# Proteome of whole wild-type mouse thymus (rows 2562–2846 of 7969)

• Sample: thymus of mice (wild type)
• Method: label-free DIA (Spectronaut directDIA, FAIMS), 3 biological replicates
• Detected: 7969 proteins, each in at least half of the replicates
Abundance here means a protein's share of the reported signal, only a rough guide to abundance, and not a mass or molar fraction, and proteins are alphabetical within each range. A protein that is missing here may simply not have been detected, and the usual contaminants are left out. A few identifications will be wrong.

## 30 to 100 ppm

| gene | accession |
| --- | --- |
| Abhd16a | Q9Z1Q2 |
| Adpgk | Q8VDL4 |
| Adprs | Q8CG72 |
| Alox5ap | P30355 |
| Ankhd1 | E9PUR0 |
| Ap3d1 | O54774 |
| Apoa4 | P06728 |
| Apoc1 | P34928 |
| Arhgef7 | Q9ES28 |
| Armc1 | Q9D7A8 |
| Atad1 | Q9D5T0 |
| Atp2b1 | G5E829 |
| Bcam | Q9R069 |
| Bcas2 | Q9D287 |
| Bgn | P28653 |
| Bpgm | P15327 |
| Cavin2 | Q63918 |
| Ccdc12 | Q8R344 |
| Ccdc22 | Q9JIG7 |
| Chmp1b2 | Q9CQD4 |
| Clic5 | Q8BXK9 |
| Col18a1 | P39061 |
| Cox5b | P19536 |
| Crocc | Q8CJ40 |
| Ctps2 | P70303 |
| Ctr9 | Q62018 |
| Cul2 | Q9D4H8 |
| Cwf19l1 | Q8CI33 |
| Ddx52 | Q8K301 |
| Dgkz | Q80UP3 |
| Dhx30 | Q99PU8 |
| Dok2 | O70469 |
| Dsc2 | P55292 |
| Eloa | Q8CB77 |
| Engase | Q8BX80 |
| Flii | Q9JJ28 |
| Gba1 | P17439 |
| Gclc | P97494 |
| Gimap5 | Q8BWF2 |
| Gmppa | Q922H4 |
| Gmpr | Q9DCZ1 |
| Gnl3 | Q8CI11 |
| Gss | P51855 |
| Gsta3 | P30115 |
| Gtf3c5 | Q8R2T8 |
| Igbp1 | Q61249 |
| Igtp | Q9DCE9 |
| Il4i1 | O09046 |
| Imp3 | Q921Y2 |
| Inpp5b | Q8K337 |
| Ints9 | Q8K114 |
| Itgax | Q9QXH4 |
| Kif2c | Q922S8 |
| Kif4 | P33174 |
| Krr1 | Q8BGA5 |
| Lamb2 | Q61292 |
| Lamb3 | Q61087 |
| Lifr | P42703 |
| Lpxn | Q99N69 |
| Lrch1 | P62046 |
| Luc7l3 | Q5SUF2 |
| Map2k6 | P70236 |
| Meaf6 | Q2VPQ9 |
| Mepce | Q8K3A9 |
| Mfap1a/Mfap1b | C0HKD8 |
| Mier1 | Q5UAK0 |
| Mpst | Q99J99 |
| Mtco1 | P00397 |
| Mtx2 | O88441 |
| Naa25 | Q8BWZ3 |
| Ncapg2 | Q6DFV1 |
| Ncbp3 | Q8BZR9 |
| Ndufb8 | Q9D6J5 |
| Nelfb | Q8C4Y3 |
| Ngdn | Q9DB96 |
| Nipsnap3b | Q9CQE1 |
| Nle1 | Q8VEJ4 |
| Nup188 | Q6ZQH8 |
| Nvl | Q9DBY8 |
| Nxn | P97346 |
| Pag1 | Q3U1F9 |
| Pals2 | Q9JLB0 |
| Papss1 | Q60967 |
| Pde12 | Q3TIU4 |
| Pgm2l1 | Q8CAA7 |
| Pgm3 | Q9CYR6 |
| Plekha2 | Q9ERS5 |
| Pls3 | Q99K51 |
| Pno1 | Q9CPS7 |
| Pold3 | Q9EQ28 |
| Polr2g | P62488 |
| Polr2l | P62876 |
| Ppp1r10 | Q80W00 |
| Prrc1 | Q3UPH1 |
| Psmg3 | Q9CZH3 |
| Pus7 | Q91VU7 |
| Q91V76 | Q91V76 |
| Rabgap1 | A2AWA9 |
| Rbx1 | P62878 |
| Rif1 | Q6PR54 |
| Rnf114 | Q9ET26 |
| Rtf2 | Q99K95 |
| Sap30bp | Q02614 |
| Srp14 | P16254 |
| Stard5 | Q9EPQ7 |
| Stn1 | Q8K2X3 |
| Stom | P54116 |
| Strn4 | P58404 |
| Thumpd3 | P97770 |
| Tp53bp1 | P70399 |
| Trip12 | G5E870 |
| Trir | Q9D735 |
| Txndc12 | Q9CQU0 |
| Ube2c | Q9D1C1 |
| Ube3c | Q80U95 |
| Ubr7 | Q8BU04 |
| Ugdh | O70475 |
| Upf2 | A2AT37 |
| Usp3 | Q91W36 |
| Vps16 | Q920Q4 |
| Vps26a | P40336 |
| Vrk3 | Q8K3G5 |
| Wdr76 | A6PWY4 |
| Zc3h11a | Q6NZF1 |
| Znf326 | O88291 |
| Zyx | Q62523 |

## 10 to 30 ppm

| symbol | accession |
| --- | --- |
| Aaas | P58742 |
| Aacs | Q9D2R0 |
| Aarsd1 | Q3THG9 |
| Acot2 | Q9QYR9 |
| Acsl5 | Q8JZR0 |
| Acss2 | Q9QXG4 |
| Agrn | A2ASQ1 |
| Ahctf1 | Q8CJF7 |
| Alg5 | Q9DB25 |
| Anapc1 | P53995 |
| Ap1g2 | O88512 |
| Ap1s1 | P61967 |
| Arid2 | E9Q7E2 |
| Arpin | Q9D0A3 |
| Aspscr1 | Q8VBT9 |
| Atp6v1d | P57746 |
| Atp6v1f | Q9D1K2 |
| Aurkb | O70126 |
| Bacc1 | Q9DCT6 |
| Bag1 | Q60739 |
| Carnmt1 | Q80UY1 |
| Casp1 | P29452 |
| Ccdc43 | Q9CR29 |
| Ccm2 | Q8K2Y9 |
| Cd28 | P31041 |
| Cd44 | P15379 |
| Cd47 | Q61735 |
| Cdc26 | Q99JP4 |
| Cdk13 | Q69ZA1 |
| Cdk4 | P30285 |
| Clasp1 | Q80TV8 |
| Clasp2 | Q8BRT1 |
| Clip1 | Q922J3 |
| Cmtr1 | Q9DBC3 |
| Coa3 | Q9D2R6 |
| Comtd1 | Q8BIG7 |
| Cux1 | P53564 |
| Dcun1d5 | Q9CXV9 |
| Ddx24 | Q9ESV0 |
| Dffa | O54786 |
| Dimt1 | Q9D0D4 |
| Eogt | Q8BYW9 |
| Epm2aip1 | Q8VEH5 |
| Exosc10 | P56960 |
| F11r | O88792 |
| Fadd | Q61160 |
| Fundc2 | Q9D6K8 |
| Gale | Q8R059 |
| Gbp7 | Q91Z40 |
| Gga1 | Q8R0H9 |
| Gmeb1 | Q9JL60 |
| Gnpda2 | Q9CRC9 |
| Grip1 | Q925T6 |
| H2ac20 | Q64523 |
| Hccs | P53702 |
| Herc4 | Q6PAV2 |
| Hexim1 | Q8R409 |
| Hmgn5 | Q9JL35 |
| Igsf3 | Q6ZQA6 |
| Irag2 | Q60664 |
| Kpna6 | O35345 |
| Lama3 | Q61789 |
| Lig3 | P97386 |
| Lix1l | Q8BQ89 |
| Lrch3 | Q8BVU0 |
| Lsg1 | Q3UM18 |
| Lsm14a | Q8K2F8 |
| Luzp1 | Q8R4U7 |
| Mad1l1 | Q9WTX8 |
| Man2a1 | P27046 |
| Mapkapk2 | P49138 |
| Mbnl3 | Q8R003 |
| Mcu | Q3UMR5 |
| Mettl16 | Q9CQG2 |
| Micos13 | Q8R404 |
| Mink1 | Q9JM52 |
| Mrpl21 | Q9D1N9 |
| Mrpl37 | Q921S7 |
| Mrpl46 | Q9EQI8 |
| Mrps30 | Q9D0G0 |
| Mrps5 | Q99N87 |
| Mtf2 | Q02395 |
| Mthfd2 | P18155 |
| Nae1 | Q8VBW6 |
| Nfs1 | Q9Z1J3 |
| Niban2 | Q8R1F1 |
| Nif3l1 | Q9EQ80 |
| Nisch | Q80TM9 |
| Ntmt1 | Q8R2U4 |
| Nubp2 | Q9R061 |
| Nudt2 | P56380 |
| Nusap1 | Q9ERH4 |
| Paox | Q8C0L6 |
| Parn | Q8VDG3 |
| Pcyt2 | Q922E4 |
| Pdcd2 | P46718 |
| Pdlim2 | Q8R1G6 |
| Pin1 | Q9QUR7 |
| Pkp1 | P97350 |
| Plekhf2 | Q91WB4 |
| Ppil3 | Q9D6L8 |
| Prkaa1 | Q5EG47 |
| Pstpip1 | P97814 |
| Pwp2 | Q8BU03 |
| Pxn | Q8VI36 |
| Pym1 | Q8CHP5 |
| Rbm26 | Q6NZN0 |
| Rbm38 | Q62176 |
| Rbm5 | Q91YE7 |
| Rbm7 | Q9CQT2 |
| Rcn2 | Q8BP92 |
| Rhot1 | Q8BG51 |
| Ric8a | Q3TIR3 |
| Riox2 | Q8CD15 |
| Rnf126 | Q91YL2 |
| Rnf40 | Q3U319 |
| Rpap3 | Q9D706 |
| Rpl7l1 | Q9D8M4 |
| Rrp1 | P56183 |
| Rsf1 | E9PWW9 |
| Rsrc2 | A2RTL5 |
| Runx3 | Q64131 |
| Saal1 | Q9D2C2 |
| Sbno1 | Q689Z5 |
| Sell | P18337 |
| Sephs2 | P97364 |
| Serpinb1b | Q8VHP7 |
| Serpinb6b | O08804 |
| Sirt2 | Q8VDQ8 |
| Slc25a22 | Q9D6M3 |
| Sltm | Q8CH25 |
| Smap2 | Q7TN29 |
| Spag7 | Q7TNE3 |
| Spag9 | Q58A65 |
| Stx4 | P70452 |
| Suz12 | Q80U70 |
| Syne1 | Q6ZWR6 |
| Tbc1d10a | P58802 |
| Tex30 | Q3TUU5 |
| Thoc5 | Q8BKT7 |
| Thoc7 | Q7TMY4 |
| Thyn1 | Q91YJ3 |
| Tk1 | P04184 |
| Toe1 | Q9D2E2 |
| Tollip | Q9QZ06 |
| Trim12c | D3Z3L3 |
| Trim33 | Q99PP7 |
| Trrap | Q80YV3 |
| Ubap2 | Q91VX2 |
| Ubl7 | Q91W67 |
| Utp20 | Q5XG71 |
| Utp4 | Q8R2N2 |
| Vbp1 | P61759 |
| Wdr37 | Q8CBE3 |
| Wdr74 | Q8VCG3 |
| Wls | Q6DID7 |
| Xrcc4 | Q924T3 |
| Zc3h14 | Q8BJ05 |
| Znf512 | Q69Z99 |